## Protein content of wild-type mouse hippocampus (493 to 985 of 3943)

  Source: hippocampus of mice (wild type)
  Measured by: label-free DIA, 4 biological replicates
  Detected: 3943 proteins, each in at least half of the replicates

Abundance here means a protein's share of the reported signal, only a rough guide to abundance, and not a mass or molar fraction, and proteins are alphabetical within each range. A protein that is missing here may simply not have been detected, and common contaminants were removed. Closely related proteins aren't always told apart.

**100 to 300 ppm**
symbol	protein
Aamdc	Mth938 domain-containing protein
Abce1	ATP-binding cassette sub-family E member 1
Abi2	Abl interactor 2
Abr	Active breakpoint cluster region-related protein
Acot1	Acyl-coenzyme A thioesterase 1
Actn4	Alpha-actinin-4
Actr3b	Actin-related protein 3B
Acyp1	Acylphosphatase-1
Acyp2	Acylphosphatase-2
Add3	Gamma-adducin
Adissp	Adipose-secreted signaling protein
Adrm1	Proteasomal ubiquitin receptor ADRM1
Agfg1	Arf-GAP domain and FG repeat-containing protein 1
Ago2	Protein argonaute-2
Ahcyl2	Putative adenosylhomocysteinase 3
Ahsa1	Activator of 90 kDa heat shock protein ATPase homolog 1
Ak3	GTP:AMP phosphotransferase AK3, mitochondrial
Ak5	Adenylate kinase isoenzyme 5
Akap5	A-kinase anchor protein 5
Akr1b10	aldose reductase
Akr7a2	Aflatoxin B1 aldehyde reductase member 2
Aldh1a1	Aldehyde dehydrogenase 1A1
Aldh1l1	Cytosolic 10-formyltetrahydrofolate dehydrogenase
Aldh4a1	Delta-1-pyrroline-5-carboxylate dehydrogenase, mitochondrial
Ank2	Ankyrin-2
Anxa7	Annexin A7
Ap2s1	AP-2 complex subunit sigma
Ap3b2	AP-3 complex subunit beta-2
Ap3d1	AP-3 complex subunit delta-1
Ap3m2	AP-3 complex subunit mu-2
App	Amyloid-beta precursor protein
Arf4	ADP-ribosylation factor 4
Arhgap1	Rho GTPase-activating protein 1
Arhgap44	Rho GTPase-activating protein 44
Arl8a	ADP-ribosylation factor-like protein 8A
Armt1	Damage-control phosphatase ARMT1
Arrb1	Beta-arrestin-1
Asap2	Arf-GAP with SH3 domain, ANK repeat and PH domain-containing protein 2
Atic	Bifunctional purine biosynthesis protein ATIC
Atp1b2	Sodium/potassium-transporting ATPase subunit beta-2
Atp2b1	Plasma membrane calcium-transporting ATPase 1
Atp5f1e	ATP synthase F(1) complex subunit epsilon, mitochondrial
Atp5me	ATP synthase F(0) complex subunit e, mitochondrial
Atp5pb	ATP synthase peripheral stalk subunit b, mitochondrial
Atp5pd	ATP synthase peripheral stalk subunit d, mitochondrial
Atp5po	ATP synthase peripheral stalk subunit OSCP, mitochondrial
Atp6ap1	V-type proton ATPase subunit S1
Atp6v1d	V-type proton ATPase subunit D
Atp6v1g1	V-type proton ATPase subunit G 1
Atp8a1	Phospholipid-transporting ATPase IA
Baiap2	BAR/IMD domain-containing adapter protein 2
Bcap31	B-cell receptor-associated protein 31
Bcr	Breakpoint cluster region protein
Blmh	Bleomycin hydrolase
Brsk1	Serine/threonine-protein kinase BRSK1
Bsn	Protein bassoon
Btbd8	BTB/POZ domain-containing protein 8
C1qbp	Complement component 1 Q subcomponent-binding protein, mitochondrial
C1qc	Complement C1q subcomponent subunit C
Ca1	Carbonic anhydrase 1
Cab39	Calcium-binding protein 39
Cadm2	Cell adhesion molecule 2
Calb2	Calretinin
Calm1/Calm2/Calm3	Calmodulin-1
Camk2g	Calcium/calmodulin-dependent protein kinase type II subunit gamma
Capza2	F-actin-capping protein subunit alpha-2
Caskin1	Caskin-1
Cbr4	3-oxoacyl-[acyl-carrier-protein] reductase
Cbx3	Chromobox protein homolog 3
Ccdc88a	Girdin
Cct6b	T-complex protein 1 subunit zeta-2
Cct7	T-complex protein 1 subunit eta
Cd82	CD82 antigen
Cdc37	Hsp90 co-chaperone Cdc37
Celf2	CUGBP Elav-like family member 2
Cend1	Cell cycle exit and neuronal differentiation protein 1
Chmp2a	Charged multivesicular body protein 2a
Chordc1	Cysteine and histidine-rich domain-containing protein 1
Ckap5	Cytoskeleton-associated protein 5
Clic4	Chloride intracellular channel protein 4
Clip1	CAP-Gly domain-containing linker protein 1
Cltb	Clathrin light chain B
Cluh	Clustered mitochondria protein homolog
Cmas	N-acylneuraminate cytidylyltransferase
Copb2	Coatomer subunit beta'
Cops3	COP9 signalosome complex subunit 3
Cops5	COP9 signalosome complex subunit 5
Cops7a	COP9 signalosome complex subunit 7a
Cox4i1	Cytochrome c oxidase subunit 4 isoform 1, mitochondrial
Cox6c	Cytochrome c oxidase subunit 6C
Cpne4	Copine-4
Cpne5	Copine-5
Crk	Adapter molecule crk
Cryab	Alpha-crystallin B chain
Cryz	Quinone oxidoreductase
Csde1	Cold shock domain-containing protein E1
Cse1l	Exportin-2
Csnk2b	Casein kinase II subunit beta
Cstb	Cystatin-B
Ctbp1	C-terminal-binding protein 1
Ctsb	Cathepsin B
Cul3	Cullin-3
Dars1	Aspartate--tRNA ligase, cytoplasmic
Dazap1	DAZ-associated protein 1
Dbn1	Drebrin
Dctn1	Dynactin subunit 1
Ddb1	DNA damage-binding protein 1
Ddc	Aromatic-L-amino-acid decarboxylase
Ddt	D-dopachrome decarboxylase
Ddx1	ATP-dependent RNA helicase DDX1
Ddx39b	Spliceosome RNA helicase Ddx39b
Ddx42	ATP-dependent RNA helicase DDX42
Ddx5	Probable ATP-dependent RNA helicase DDX5
Denr	Density-regulated protein
Dgkb	Diacylglycerol kinase beta
Diras2	GTP-binding protein Di-Ras2
Dlg1	Disks large homolog 1
Dlg2	Disks large homolog 2
Dlg3	Disks large homolog 3
Dlg4	Disks large homolog 4
Dlst	Dihydrolipoyllysine-residue succinyltransferase component of 2-oxoglutarate dehydrogenase complex, mitochondrial
Dmtn	Dematin
Dnaja1	DnaJ homolog subfamily A member 1
Dnajc8	DnaJ homolog subfamily C member 8
Drg2	Developmentally-regulated GTP-binding protein 2
Dusp3	Dual specificity protein phosphatase 3
Dync1li1	Cytoplasmic dynein 1 light intermediate chain 1
Dync1li2	Cytoplasmic dynein 1 light intermediate chain 2
Eci1	Enoyl-CoA delta isomerase 1, mitochondrial
Eef1b	Elongation factor 1-beta
Eef1d	Elongation factor 1-delta
Ehd3	EH domain-containing protein 3
Eif1ax	Eukaryotic translation initiation factor 1A, X-chromosomal
Eif2s3x	Eukaryotic translation initiation factor 2 subunit 3, X-linked
Eif3a	Eukaryotic translation initiation factor 3 subunit A
Eif3h	Eukaryotic translation initiation factor 3 subunit H
Eif3i	Eukaryotic translation initiation factor 3 subunit I
Eif4a1	Eukaryotic initiation factor 4A-I
Eif4b	Eukaryotic translation initiation factor 4B
Eif4e	Eukaryotic translation initiation factor 4E
Elac2	Zinc phosphodiesterase ELAC protein 2
Elob	Elongin-B
Eloc	Elongin-C
Enoph1	Enolase-phosphatase E1
Ensa	Alpha-endosulfine
Epb41l2	Band 4.1-like protein 2
Epdr1	Mammalian ependymin-related protein 1
Erc2	ERC protein 2
Ewsr1	RNA-binding protein EWS
Exoc4	Exocyst complex component 4
Ezr	Ezrin
Fabp7	Fatty acid-binding protein, brain
Fah	Fumarylacetoacetase
Fahd2a	Oxaloacetate tautomerase Fahd2a, mitochondrial
Fasn	Fatty acid synthase
Fbxl16	F-box/LRR-repeat protein 16
Fdps	Farnesyl pyrophosphate synthase
Fhl1	Four and a half LIM domains protein 1
Fkbp3	Peptidyl-prolyl cis-trans isomerase FKBP3
Fn3krp	Ketosamine-3-kinase
Fth1	Ferritin heavy chain
G3bp2	Ras GTPase-activating protein-binding protein 2
G6pdx	Glucose-6-phosphate 1-dehydrogenase X
Gaa	Lysosomal alpha-glucosidase
Gabarapl1	Gamma-aminobutyric acid receptor-associated protein-like 1
Gabarapl2	Gamma-aminobutyric acid receptor-associated protein-like 2
Gap43	Neuromodulin
Gars1	Glycine--tRNA ligase
Gart	Trifunctional purine biosynthetic protein adenosine-3
Gfap	Glial fibrillary acidic protein
Glrx3	Glutaredoxin-3
Gls	Glutaminase kidney isoform, mitochondrial
Gmps	GMP synthase [glutamine-hydrolyzing]
Gnai1	Guanine nucleotide-binding protein G(i) subunit alpha-1
Gnb2	Guanine nucleotide-binding protein G(I)/G(S)/G(T) subunit beta-2
Gnb5	Guanine nucleotide-binding protein subunit beta-5
Gpm6b	Neuronal membrane glycoprotein M6-b
Gps1	COP9 signalosome complex subunit 1
Gpx1	Glutathione peroxidase 1
Gpx4	Phospholipid hydroperoxide glutathione peroxidase GPX4
Grb2	Growth factor receptor-bound protein 2
Gripap1	GRIP1-associated protein 1
Gspt1	Eukaryotic peptide chain release factor GTP-binding subunit ERF3A
Gsr	Glutathione reductase, mitochondrial
Gstm7	Glutathione S-transferase Mu 7
Guk1	Guanylate kinase
H1-0	Histone H1.0
H1-2	Histone H1.2
Hadh	Hydroxyacyl-coenzyme A dehydrogenase, mitochondrial
Hapln1	Hyaluronan and proteoglycan link protein 1
Hdac2	Histone deacetylase 2
Hdgfl3	Hepatoma-derived growth factor-related protein 3
Hebp1	Heme-binding protein 1
Hgs	Hepatocyte growth factor-regulated tyrosine kinase substrate
Hibadh	3-hydroxyisobutyrate dehydrogenase, mitochondrial
Hip1r	Huntingtin-interacting protein 1-related protein
Hmgb3	High mobility group protein B3
Hnmt	Histamine N-methyltransferase
Hnrnph2	Heterogeneous nuclear ribonucleoprotein H2
Hnrnpl	Heterogeneous nuclear ribonucleoprotein L
Hnrnpll	Heterogeneous nuclear ribonucleoprotein L-like
Hnrnpm	Heterogeneous nuclear ribonucleoprotein M
Hsd17b10	3-hydroxyacyl-CoA dehydrogenase type-2
Icam5	Intercellular adhesion molecule 5
Idh2	Isocitrate dehydrogenase [NADP], mitochondrial
Igkc	Immunoglobulin kappa constant
Impact	Protein IMPACT
Impdh2	Inosine-5'-monophosphate dehydrogenase 2
Inpp4a	Inositol polyphosphate-4-phosphatase type I A
Ipo5	Importin-5
Isoc2a	Isochorismatase domain-containing protein 2A
Itpa	Inosine triphosphate pyrophosphatase
Itpka	Inositol-trisphosphate 3-kinase A
Kgd4	Alpha-ketoglutarate dehydrogenase component 4
Kiaa0513	Uncharacterized protein KIAA0513
Kif21a	Kinesin-like protein KIF21A
Klc1	Kinesin light chain 1
Kpna3	Importin subunit alpha-4
Kras	GTPase KRas
Lasp1	LIM and SH3 domain protein 1
Lin7a	Protein lin-7 homolog A
Lrpprc	Leucine-rich PPR motif-containing protein, mitochondrial
Lrrc47	Leucine-rich repeat-containing protein 47
Lsamp	Limbic system-associated membrane protein
Map1s	Microtubule-associated protein 1S
Map2k2	Dual specificity mitogen-activated protein kinase kinase 2
Map2k4	Dual specificity mitogen-activated protein kinase kinase 4
Map7d2	MAP7 domain-containing protein 2
Mapk3	Mitogen-activated protein kinase 3
Mapre2	Microtubule-associated protein RP/EB family member 2
Mat2a	S-adenosylmethionine synthase isoform type-2
Mat2b	Methionine adenosyltransferase 2 subunit beta
Mcts1	Malignant T-cell-amplified sequence 1
Me1	NADP-dependent malic enzyme
Me2	NAD-dependent malic enzyme, mitochondrial
Mif	Macrophage migration inhibitory factor
Mink1	Misshapen-like kinase 1
Mpi	Mannose-6-phosphate isomerase
Msn	Moesin
Myh10	Myosin-10
Myo5a	Unconventional myosin-Va
Naa50	N-alpha-acetyltransferase 50
Naca	Nascent polypeptide-associated complex subunit alpha, muscle-specific form
Nae1	NEDD8-activating enzyme E1 regulatory subunit
Nanp	N-acylneuraminate-9-phosphatase
Nap1l1	Nucleosome assembly protein 1-like 1
Napg	Gamma-soluble NSF attachment protein
Naxd	ATP-dependent (S)-NAD(P)H-hydrate dehydratase
Naxe	NAD(P)H-hydrate epimerase
Nbea	Neurobeachin
Ncan	Neurocan core protein
Nck2	Cytoplasmic protein NCK2
Ncl	Nucleolin
Ndrg1	Protein NDRG1
Ndrg3	Protein NDRG3
Nedd4l	E3 ubiquitin-protein ligase NEDD4-like
Nefl	Neurofilament light polypeptide
Nfasc	Neurofascin
Nit2	Omega-amidase NIT2
Npm1	Nucleophosmin
Nrcam	Neuronal cell adhesion molecule
Nsfl1c	NSFL1 cofactor p47
Nt5c	5'(3')-deoxyribonucleotidase, cytosolic type
Ntm	Neurotrimin
Nucks1	Nuclear ubiquitous casein and cyclin-dependent kinase substrate 1
Nudc	Nuclear migration protein nudC
Nudt3	Diphosphoinositol polyphosphate phosphohydrolase 1
Numbl	Numb-like protein
Oat	Ornithine aminotransferase, mitochondrial
Ogdh	2-oxoglutarate dehydrogenase complex component E1
Ogdhl	2-oxoglutarate dehydrogenase-like, mitochondrial
Ogt	UDP-N-acetylglucosamine--peptide N-acetylglucosaminyltransferase 110 kDa subunit
Opcml	Opioid binding protein/cell adhesion molecule-like
Pa2g4	Proliferation-associated protein 2G4
Pabpc1	Polyadenylate-binding protein 1
Pacs1	Phosphofurin acidic cluster sorting protein 1
Pacsin2	Protein kinase C and casein kinase substrate in neurons protein 2
Paics	Bifunctional phosphoribosylaminoimidazole carboxylase/phosphoribosylaminoimidazole succinocarboxamide synthetase
Pc	Pyruvate carboxylase, mitochondrial
Pclo	Protein piccolo
Pcnp	PEST proteolytic signal-containing nuclear protein
Pcp4	Calmodulin regulator protein PCP4
Pcp4l1	Purkinje cell protein 4-like protein 1
Pcyt2	Ethanolamine-phosphate cytidylyltransferase
Pdcd6ip	Programmed cell death 6-interacting protein
Pde10a	cAMP and cAMP-inhibited cGMP 3',5'-cyclic phosphodiesterase 10A
Pde1a	Dual specificity calcium/calmodulin-dependent 3',5'-cyclic nucleotide phosphodiesterase 1A
Pdha1	Pyruvate dehydrogenase E1 component subunit alpha, somatic form, mitochondrial
Pdhb	Pyruvate dehydrogenase E1 component subunit beta, mitochondrial
Pdia4	Protein disulfide-isomerase A4
Pgd	6-phosphogluconate dehydrogenase, decarboxylating
Pgm2l1	Glucose 1,6-bisphosphate synthase
Pgp	Glycerol-3-phosphate phosphatase
Phactr1	Phosphatase and actin regulator 1
Phf24	PHD finger protein 24
Phpt1	14 kDa phosphohistidine phosphatase
Picalm	Phosphatidylinositol-binding clathrin assembly protein
Pick1	PRKCA-binding protein
Pip4k2a	Phosphatidylinositol 5-phosphate 4-kinase type-2 alpha
Pitrm1	Presequence protease, mitochondrial
Plch2	1-phosphatidylinositol 4,5-bisphosphate phosphodiesterase eta-2
Plcl2	Inactive phospholipase C-like protein 2
Plpbp	Pyridoxal phosphate homeostasis protein
Pls3	Plastin-3
Pnpo	Pyridoxine-5'-phosphate oxidase
Ppa1	Inorganic pyrophosphatase
Ppa2	Inorganic pyrophosphatase 2, mitochondrial
Ppfia3	Liprin-alpha-3
Ppib	Peptidyl-prolyl cis-trans isomerase B
Ppif	Peptidyl-prolyl cis-trans isomerase F, mitochondrial
Ppm1a	Protein phosphatase 1A
Ppme1	Protein phosphatase methylesterase 1
Ppp2r2a	Serine/threonine-protein phosphatase 2A 55 kDa regulatory subunit B alpha isoform
Ppp2r5e	Serine/threonine-protein phosphatase 2A 56 kDa regulatory subunit epsilon isoform
Ppp3r1	Calcineurin subunit B type 1
Ppp4c	Serine/threonine-protein phosphatase 4 catalytic subunit
Ppp5c	Serine/threonine-protein phosphatase 5
Prep	Prolyl endopeptidase
Prkaca	cAMP-dependent protein kinase catalytic subunit alpha
Prkar2a	cAMP-dependent protein kinase type II-alpha regulatory subunit
Prkce	Protein kinase C epsilon type
Prps2	Ribose-phosphate pyrophosphokinase 2
Prpsap2	Phosphoribosyl pyrophosphate synthase-associated protein 2
Psma2	Proteasome subunit alpha type-2
Psma4	Proteasome subunit alpha type-4
Psmb1	Proteasome subunit beta type-1
Psmb2	Proteasome subunit beta type-2
Psmb3	Proteasome subunit beta type-3
Psmb4	Proteasome subunit beta type-4
Psmb5	Proteasome subunit beta type-5
Psmb6	Proteasome subunit beta type-6
Psmc1	26S proteasome regulatory subunit 4
Psmc2	26S proteasome regulatory subunit 7
Psmc3	26S proteasome regulatory subunit 6A
Psmc4	26S proteasome regulatory subunit 6B
Psmc5	26S proteasome regulatory subunit 8
Psmc6	26S proteasome regulatory subunit 10B
Psmd1	26S proteasome non-ATPase regulatory subunit 1
Psmd11	26S proteasome non-ATPase regulatory subunit 11
Psmd12	26S proteasome non-ATPase regulatory subunit 12
Psmd2	26S proteasome non-ATPase regulatory subunit 2
Psmd3	26S proteasome non-ATPase regulatory subunit 3
Psmd4	26S proteasome non-ATPase regulatory subunit 4
Psmd6	26S proteasome non-ATPase regulatory subunit 6
Psmd9	26S proteasome non-ATPase regulatory subunit 9
Ptgds	Prostaglandin-H2 D-isomerase
Ptk2b	Protein-tyrosine kinase 2-beta
Ptma	Prothymosin alpha
Ptpn11	Tyrosine-protein phosphatase non-receptor type 11
Ptpn5	Tyrosine-protein phosphatase non-receptor type 5
Purb	Transcriptional regulator protein Pur-beta
Pygm	Glycogen phosphorylase, muscle form
Pzp	Pregnancy zone protein
Rab11b	Ras-related protein Rab-11B
Rab1b	Ras-related protein Rab-1B
Rab2a	Ras-related protein Rab-2A
Rab35	Ras-related protein Rab-35
Rab3c	Ras-related protein Rab-3C
Rab5a	Ras-related protein Rab-5A
Rab6b	Ras-related protein Rab-6B
Rab7a	Ras-related protein Rab-7a
Rack1	Small ribosomal subunit protein RACK1
Rala	Ras-related protein Ral-A
Ranbp1	Ran-specific GTPase-activating protein
Rangap1	Ran GTPase-activating protein 1
Rap1a	Ras-related protein Rap-1A
Rap1gap	Rap1 GTPase-activating protein 1
Rap1gds1	Rap1 GTPase-GDP dissociation stimulator 1
Rars1	Arginine--tRNA ligase, cytoplasmic
Rasal1	RasGAP-activating-like protein 1
Rbbp9	Serine hydrolase RBBP9
Rbp1	Retinol-binding protein 1
Rdx	Radixin
Rgs7	Regulator of G-protein signaling 7
Rheb	GTP-binding protein Rheb
Rhoa	Transforming protein RhoA
Rhob	Rho-related GTP-binding protein RhoB
Rnpep	Aminopeptidase B
Rogdi	Protein rogdi homolog
Rpl17	Large ribosomal subunit protein uL22
Rpl23	Large ribosomal subunit protein uL14
Rpl36a	Large ribosomal subunit protein eL42
Rpl5	Large ribosomal subunit protein uL18
Rps14	Small ribosomal subunit protein uS11
Rps15	Small ribosomal subunit protein uS19
Rps19	Small ribosomal subunit protein eS19
Rps2	Small ribosomal subunit protein uS5
Rps20	Small ribosomal subunit protein uS10
Rps23	Small ribosomal subunit protein uS12
Rps28	Small ribosomal subunit protein eS28
Rps3	Small ribosomal subunit protein uS3
Rps4x	Small ribosomal subunit protein eS4
Rps5	Small ribosomal subunit protein uS7
Rps6ka2	Ribosomal protein S6 kinase alpha-2
Rps7	Small ribosomal subunit protein eS7
Rtcb	RNA-splicing ligase RtcB homolog
Sar1a	Small COPII coat GTPase SAR1A
Scrn3	Secernin-3
Sdha	Succinate dehydrogenase [ubiquinone] flavoprotein subunit, mitochondrial
Sec31a	Protein transport protein Sec31A
Septin2	Septin-2
Septin8	Septin-8
Septin9	Septin-9
Serbp1	SERPINE1 mRNA-binding protein 1
Serpina1d	Alpha-1-antitrypsin 1-4
Serpina3k	Serine protease inhibitor A3K
Serpinb1a	Leukocyte elastase inhibitor A
Setd7	Histone-lysine N-methyltransferase SETD7
Sf1	Splicing factor 1
Sfpq	Splicing factor, proline- and glutamine-rich
Sgip1	SH3-containing GRB2-like protein 3-interacting protein 1
Sgtb	Small glutamine-rich tetratricopeptide repeat-containing protein beta
Sh3bgrl	Adapter Sh3bgrl
Sh3bgrl2	SH3 domain-binding glutamic acid-rich-like protein 2
Sh3gl1	Endophilin-A2
Sh3gl3	Endophilin-A3
Sirt2	NAD-dependent protein deacetylase sirtuin-2
Slc12a5	Solute carrier family 12 member 5
Slc1a3	Excitatory amino acid transporter 1
Slc25a3	Solute carrier family 25 member 3
Slc32a1	Vesicular inhibitory amino acid transporter
Slc6a1	Sodium- and chloride-dependent GABA transporter 1
Slc6a17	Sodium-dependent neutral amino acid transporter SLC6A17
Slk	STE20-like serine/threonine-protein kinase
Smarcc2	SWI/SNF complex subunit SMARCC2
Sms	Spermine synthase
Snap25	Synaptosomal-associated protein 25
Snrpb/Snrpn	Small nuclear ribonucleoprotein-associated protein B
Snrpd2	Small nuclear ribonucleoprotein Sm D2
Snrpd3	Small nuclear ribonucleoprotein Sm D3
Snx1	Sorting nexin-1
Snx12	Sorting nexin-12
Snx5	Sorting nexin-5
Snx6	Sorting nexin-6
Spag7	Sperm-associated antigen 7
Specc1	Cytospin-B
Spr	Sepiapterin reductase
Srm	Spermidine synthase
Srsf2	Serine/arginine-rich splicing factor 2
Stk24	Serine/threonine-protein kinase 24
Stk32c	Serine/threonine-protein kinase 32C
Stk39	STE20/SPS1-related proline-alanine-rich protein kinase
Strap	Serine-threonine kinase receptor-associated protein
Strn4	Striatin-4
Stx12	Syntaxin-12
Stx1a	Syntaxin-1A
Sub1	Activated RNA polymerase II transcriptional coactivator p15
Sugt1	Protein SGT1 homolog
Sumo2	Small ubiquitin-related modifier 2
Syne1	Nesprin-1
Syngr3	Synaptogyrin-3
Tardbp	TAR DNA-binding protein 43
Tars1	Threonine--tRNA ligase 1, cytoplasmic
Tbcb	Tubulin-folding cofactor B
Tcp1	T-complex protein 1 subunit alpha
Th	Tyrosine 3-monooxygenase
Thop1	Thimet oligopeptidase
Tln2	Talin-2
Tmod2	Tropomodulin-2
Tollip	Toll-interacting protein
Tomm34	Mitochondrial import receptor subunit TOM34
Tpd52	Tumor protein D52
Tpd52l2	Tumor protein D54
Tpm3-rs7	Tropomyosin 3, related sequence 7
Tpp1	Tripeptidyl-peptidase 1
Tpp2	Tripeptidyl-peptidase 2
Tprg1l	Tumor protein p63-regulated gene 1-like protein
Trappc8	Trafficking protein particle complex 8
Trim2	Tripartite motif-containing protein 2
Tsn	Translin
Tst	Thiosulfate sulfurtransferase
Ttc5	Tetratricopeptide repeat protein 5
Tubb1	Tubulin beta-1 chain
Twf1	Twinfilin-1
Ube2m	NEDD8-conjugating enzyme Ubc12
Ube2o	(E3-independent) E2 ubiquitin-conjugating enzyme UBE2O
Ufc1	Ubiquitin-fold modifier-conjugating enzyme 1
Uqcrc2	Cytochrome b-c1 complex subunit 2, mitochondrial
Uso1	General vesicular transport factor p115
Vcan	Versican core protein
Vcl	Vinculin
Vdac1	Non-selective voltage-gated ion channel VDAC1
Vps50	Syndetin
Vta1	Vacuolar protein sorting-associated protein VTA1 homolog
Wars1	Tryptophan--tRNA ligase, cytoplasmic
Wasf3	Actin-binding protein WASF3
Wasl	Actin nucleation-promoting factor WASL
Wdr7	WD repeat-containing protein 7
Wipf3	WAS/WASL-interacting protein family member 3
Xpnpep1	Xaa-Pro aminopeptidase 1
Yars1	Tyrosine--tRNA ligase, cytoplasmic
Ykt6	Synaptobrevin homolog YKT6
Zc2hc1a	Zinc finger C2HC domain-containing protein 1A